THY1 Thy-1 membrane glycoprotein in Homo sapiens [P04216] (entries 1 to 212 of 636)

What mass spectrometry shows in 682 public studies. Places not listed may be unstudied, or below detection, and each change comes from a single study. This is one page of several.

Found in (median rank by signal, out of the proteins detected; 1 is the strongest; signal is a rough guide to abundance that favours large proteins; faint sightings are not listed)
  dentate gyrus  rank 24 of 4900 (1 study)
  cultured adipocytes  rank 30 of 6000 (1 study)
  IMR-90 cells  rank 39 of 7500 (1 study)
  temporal cortex  rank 40 of 4800 (2 studies, 4 to 75)
  cerebral cortex  rank 62 of 5500 (5 studies, 33 to 520)
  HMC3 cells  rank 100 of 8100 (2 studies, 87 to 120)
  dermal fibroblasts  rank 88 of 5300 (10 studies, middle half 70 to 180)
  CA1 region of hippocampus  rank 110 of 5300 (1 study)
  hTERT-BJ-5ta fibroblasts  rank 74 of 2300 (1 study)
  brainstem  rank 98 of 4000 (1 study)
  temporal lobe  rank 95 of 3800 (1 study)
  brain parenchyma  rank 39 of 570 (1 study)
  parietal cortex  rank 120 of 3700 (1 study)
  QH cells  rank 120 of 3500 (1 study)
  foreskin fibroblasts  rank 110 of 3000 (3 studies, 79 to 2400)
  HFF-1 cells (Homo sapiens with Monkeypox virus)  rank 110 of 3000 (1 study)
  gingival fibroblasts (Homo sapiens with Human alphaherpesvirus 1)  rank 150 of 5200 (1 study)
  hippocampus  rank 140 of 4100 (4 studies, 45 to 460)
  frontal cortex  rank 140 of 3500 (6 studies, 100 to 1300)
  myotubes  rank 140 of 3700 (2 studies, 120 to 160)
  substantia nigra  rank 130 of 3200 (4 studies, 60 to 400)
  white matter  rank 120 of 2600 (5 studies, 82 to 540)
  BJ fibroblasts  rank 120 of 2500 (1 study)
  middle temporal gyrus  rank 150 of 3200 (1 study)
  bone marrow mesenchymal progenitor cells  rank 160 of 3500 (1 study)
  sensorimotor cortex  rank 160 of 3200 (1 study)
  brain  rank 180 of 3800 (5 studies, 77 to 270)
  3D bone model  rank 170 of 3300 (1 study)
  adipose-derived stem cells  rank 170 of 3100 (1 study)
  HFF-1 cells  rank 210 of 4700 (4 studies, 120 to 440)
  carotid artery  rank 160 of 2200 (1 study)
  occipital cortex  rank 220 of 3800 (1 study)
  temporal artery  rank 240 of 4200 (1 study)
  pancreatic tumor stroma  rank 160 of 1900 (1 study)
  brain capillary  rank 79 of 390 (1 study)
  bone marrow mesenchymal stromal cells  rank 280 of 4800 (2 studies, 110 to 450)
  amniotic fluid cells  rank 170 of 1800 (3 studies, 100 to 710)
  BE(2)-C cells  rank 300 of 5400 (2 studies, 230 to 380)
  olfactory neuroepithelial cells  rank 220 of 2900 (1 study)
  fibroblasts  rank 320 of 5700 (6 studies, 270 to 3000)
  high-grade glioma  rank 250 of 3500 (2 studies, 250 to 260)
  skin fibroblasts  rank 280 of 4100 (9 studies, middle half 200 to 680)
  cerebrospinal fluid  rank 120 of 680 (32 studies, middle half 88 to 160)
  iPSC-derived cardiomyocyte differentiation culture  rank 290 of 4400 (1 study)
  dental pulp stem cells  rank 300 of 4400 (1 study)
  cancer-associated fibroblasts  rank 380 of 6700 (2 studies, 71 to 680)
  abdominal aorta  rank 120 of 600 (1 study)
  U251 cells  rank 350 of 5400 (3 studies, 270 to 490)
  meibomian gland carcinoma cells  rank 300 of 3800 (1 study)
  olfactory bulb  rank 280 of 3000 (2 studies, 260 to 300)
  SK-N-BE(2)-C cells  rank 360 of 4700 (1 study)
  rectal cancer  rank 330 of 4000 (1 study)
  melanoma tumor  rank 280 of 2700 (1 study)
  mesangial cells  rank 460 of 6800 (1 study)
  hippocampal graft (Homo sapiens with Mus musculus)  rank 490 of 7600 (1 study)
  aortic valve  rank 350 of 3800 (1 study)
  liver metastasis  rank 480 of 7000 (1 study)
  NCH82 cells  rank 310 of 2600 (1 study)
  hepatic stellate cells  rank 500 of 6400 (1 study)
  LPS141 cells  rank 510 of 6600 (1 study)
  HFE145 cells  rank 320 of 2400 (1 study)
  lentoid bodies  rank 620 of 8700 (1 study)
  Tig120 fibroblasts  rank 400 of 3500 (1 study)
  HFF-1 cells (Homo sapiens with Human betaherpesvirus 5)  rank 480 of 5100 (1 study)
  urinary bladder  rank 460 of 4600 (1 study)
  cerebral arteries  rank 140 of 430 (1 study)
  meningioma  rank 330 of 2100 (1 study)
  DKFZ-BT66 cells  rank 550 of 5700 (1 study)
  iPSC-derived neurons  rank 610 of 6800 (6 studies, 250 to 1500)
  retina  rank 470 of 4100 (2 studies, 250 to 700)
  myoblasts (Homo sapiens with Zika virus)  rank 430 of 3300 (1 study)
  BJ-5ta cells  rank 600 of 6400 (1 study)
  iPSC-derived astrocytes  rank 620 of 6800 (4 studies, 35 to 1500)
  skull bone marrow  rank 510 of 4300 (1 study)
  glioma stem cells  rank 650 of 7000 (3 studies, 70 to 5700)
  SK-N-SH cells  rank 450 of 3300 (1 study)
  urine  rank 280 of 1300 (10 studies, middle half 210 to 350)
  head and neck squamous cell carcinoma tumor  rank 760 of 9200 (1 study)
  myoblasts  rank 460 of 3400 (1 study)
  cerebellum  rank 490 of 3700 (5 studies, 210 to 1500)
  occipital artery  rank 520 of 4200 (1 study)
  NT2 cells  rank 620 of 6100 (2 studies, 330 to 920)
  patient-derived glioblastoma cells  rank 520 of 4100 (1 study)
  carotid atherosclerotic plaque  rank 540 of 4400 (1 study)
  meninges  rank 430 of 2800 (2 studies, 180 to 680)
  bone marrow mesenchymal stem cells  rank 440 of 2900 (2 studies, 220 to 660)
  synovial fibroblasts  rank 380 of 2200 (3 studies, 91 to 1300)
  gastric tumor stroma  rank 330 of 1500 (1 study)
  lens  rank 250 of 880 (2 studies, 230 to 260)
  paraganglioma  rank 500 of 3500 (1 study)
  lung adenocarcinoma  rank 600 of 4800 (2 studies, 530 to 670)
  embryonic stem cells  rank 730 of 7100 (6 studies, 590 to 6600)
  motor cortex  rank 480 of 3000 (1 study)
  amygdala  rank 360 of 1700 (1 study)
  induced pluripotent stem cells  rank 770 of 7500 (18 studies, middle half 510 to 1600)
  epiretinal membrane  rank 300 of 1200 (1 study)
  diffuse intrinsic pontine glioma cells  rank 470 of 2600 (1 study)
  prefrontal cortex  rank 380 of 1600 (3 studies, 88 to 1200)
  thoracic aorta  rank 780 of 6800 (1 study)
  cortex-derived Silk-Ovarioids  rank 230 of 580 (1 study)
  SK-N-SH cells (Homo sapiens with West Nile virus)  rank 550 of 3200 (1 study)
  medulla oblongata  rank 520 of 2900 (1 study)
  mesenchymal stem cells  rank 670 of 4800 (4 studies, 83 to 4300)
  PNT1A cells  rank 710 of 5300 (1 study)
  menstrual blood-derived mesenchymal stem cells  rank 350 of 1300 (1 study)
  glioblastoma  rank 590 of 3400 (8 studies, middle half 410 to 940)
  anus  rank 510 of 2600 (1 study)
  bile duct  rank 530 of 2800 (2 studies, 520 to 540)
  SK-N-BE(2) cells  rank 840 of 6600 (2 studies, 610 to 1100)
  bone marrow stromal cells  rank 550 of 2800 (2 studies, 140 to 970)
  tumor pericytes  rank 780 of 5600 (1 study)
  SK-N-SH cells (Homo sapiens with Japanese encephalitis virus)  rank 590 of 3200 (1 study)
  femoral artery  rank 640 of 3600 (1 study)
  thyroid gland  rank 690 of 4100 (2 studies, 590 to 780)
  trigeminal ganglion  rank 520 of 2300 (1 study)
  neuroepithelial stem cells  rank 620 of 3200 (1 study)
  medulla-derived Silk-Ovarioids  rank 260 of 580 (1 study)
  inner limiting membrane  rank 290 of 670 (1 study)
  subcutaneous adipose tissue  rank 700 of 3900 (3 studies, 280 to 770)
  trophectoderm-like cells  rank 1000 of 8600 (1 study)
  GAMG cells  rank 930 of 7000 (2 studies, 870 to 990)
  oral squamous cell carcinoma  rank 760 of 4600 (1 study)
  iPSC-derived dopaminergic neurons  rank 1100 of 8800 (1 study)
  iPSC-derived midbrain dopaminergic neurons  rank 940 of 6800 (2 studies, 340 to 1500)
  colon  rank 680 of 3500 (8 studies, middle half 530 to 1200)
  pancreatic tumor  rank 820 of 5100 (4 studies, 420 to 1800)
  arterial media  rank 300 of 670 (1 study)
  craniopharyngioma  rank 700 of 3600 (1 study)
  glioblastoma stem cells  rank 640 of 2900 (2 studies, 570 to 710)
  induced neurons  rank 870 of 5400 (4 studies, 680 to 1600)
  colorectal tumor  rank 750 of 4000 (5 studies, 340 to 1100)
  surgical drain fluid  rank 500 of 1700 (1 study)
  HMEC-1 cells  rank 700 of 3300 (1 study)
  kidney organoids  rank 760 of 3800 (2 studies, 560 to 960)
  astrocytes  rank 780 of 4000 (3 studies, 700 to 1300)
  liver endothelial cells  rank 1100 of 8400 (1 study)
  ACHN cells  rank 730 of 3400 (1 study)
  breast  rank 1000 of 6600 (2 studies, 410 to 1600)
  frontal lobe  rank 700 of 3000 (1 study)
  kidney  rank 710 of 3100 (8 studies, middle half 580 to 920)
  hTERT RPE-1 cells  rank 1100 of 7100 (3 studies, 520 to 3300)
  NT2-D1 cells  rank 910 of 4800 (1 study)
  MRC-5 cells  rank 470 of 1300 (1 study)
  pelvis bone marrow  rank 990 of 5500 (1 study)
  brown adipocytes  rank 740 of 3100 (1 study)
  uterosacral ligament  rank 400 of 870 (1 study)
  LGG275 astrocytoma cells  rank 1000 of 5300 (1 study)
  LN-18 cells  rank 650 of 2300 (1 study)
  chorionic villus  rank 360 of 680 (1 study)
  premotor cortex  rank 850 of 3700 (1 study)
  WPMY-1 cells  rank 780 of 3100 (1 study)
  2102Ep cells  rank 800 of 3200 (1 study)
  vertebra bone marrow  rank 1000 of 5400 (1 study)
  spleen  rank 810 of 3200 (1 study)
  visceral adipose tissue  rank 690 of 2400 (2 studies, 680 to 700)
  PEO1 cells  rank 1100 of 6300 (1 study)
  placental villi (Homo sapiens with Zika virus)  rank 810 of 3200 (1 study)
  tonsil  rank 860 of 3600 (2 studies, 730 to 980)
  aqueous humor  rank 380 of 700 (3 studies, 350 to 450)
  placental villi  rank 840 of 3200 (1 study)
  placenta barrier model  rank 1200 of 7000 (1 study)
  skin  rank 850 of 3300 (8 studies, middle half 730 to 920)
  gastric tumor tissue immune cells  rank 610 of 1600 (1 study)
  muscle-tendon tissue  rank 830 of 3000 (1 study)
  glioblastoma tumor  rank 860 of 3100 (1 study)
  skeletal muscle myotubes  rank 920 of 3400 (2 studies, 190 to 1700)
  cardiac fibroblasts  rank 1000 of 3900 (1 study)
  RPE1 cells  rank 870 of 3000 (6 studies, 290 to 1000)
  appendix  rank 720 of 2000 (1 study)
  Hs68 cells  rank 540 of 1200 (1 study)
  SK-N-BE(2) cells (Homo sapiens with Human alphaherpesvirus 3)  rank 1200 of 5600 (1 study)
  renal proximal tubular epithelial cells (Homo sapiens with BK polyomavirus)  rank 1300 of 6400 (1 study)
  WI-38 cells  rank 820 of 2500 (1 study)
  HPNE cells  rank 1100 of 4900 (1 study)
  coronary artery smooth muscle cells  rank 980 of 3600 (2 studies, 500 to 1500)
  iPSC-derived endothelial cells  rank 1300 of 6700 (1 study)
  pancreatic tumor epithelium  rank 930 of 3200 (1 study)
  cerebral organoids  rank 1300 of 5700 (6 studies, 870 to 3100)
  renal proximal tubular epithelial cells  rank 1300 of 6400 (1 study)
  jejunal mucosa  rank 1300 of 6400 (1 study)
  melanoma  rank 1300 of 6100 (2 studies, 520 to 2200)
  H4 cells  rank 1200 of 5100 (1 study)
  TIG-3 cells  rank 1400 of 6700 (1 study)
  medulloblastoma tumor  rank 1600 of 8300 (1 study)
  dermis  rank 880 of 2500 (2 studies, 610 to 1100)
  subplate  rank 510 of 830 (1 study)
  DKFZ-BT40 cells  rank 1300 of 5600 (1 study)
  synovial membrane  rank 1500 of 7000 (1 study)
  decidua  rank 780 of 1900 (1 study)
  olfactory mucosa  rank 1000 of 3300 (1 study)
  spinal cord  rank 520 of 820 (1 study)
  iris  rank 960 of 2800 (1 study)
  skull  rank 1200 of 4200 (2 studies, 1000 to 1300)
  medulloblastoma  rank 1600 of 7700 (2 studies)
  COR-L24 cells  rank 1700 of 8500 (1 study)
  outer annulus fibrosus  rank 710 of 1500 (1 study)
  valve interstitial cells  rank 1600 of 7600 (1 study)
  neurons  rank 1400 of 5800 (1 study)
  RD cells  rank 1600 of 7700 (2 studies, 670 to 2600)
  esophagus  rank 1400 of 5800 (3 studies, 330 to 4000)
  fibroblastic foci  rank 840 of 2000 (2 studies, 590 to 1100)
  breast tumor  rank 1100 of 3100 (6 studies, 470 to 4700)
  epidermis of skin equivalent  rank 1200 of 3700 (1 study)
  ovarian tumor  rank 1600 of 7300 (3 studies, 500 to 1800)
  metastatic pancreatic ductal adenocarcinoma tumor  rank 1600 of 7000 (1 study)
  nasal mucosa  rank 570 of 860 (1 study)
  astrocytes (Homo sapiens with Severe acute respiratory syndrome coronavirus 2)  rank 1500 of 5600 (1 study)
  double-positive cells  rank 1500 of 5800 (1 study)
  adrenal gland  rank 1600 of 6900 (2 studies, 1200 to 2100)
  fibroblasts (Homo sapiens with Human betaherpesvirus 5)  rank 1700 of 6900 (1 study)
  pluripotent stem cells  rank 1500 of 5600 (1 study)
  bone marrow stromal stem cells  rank 1200 of 3700 (1 study)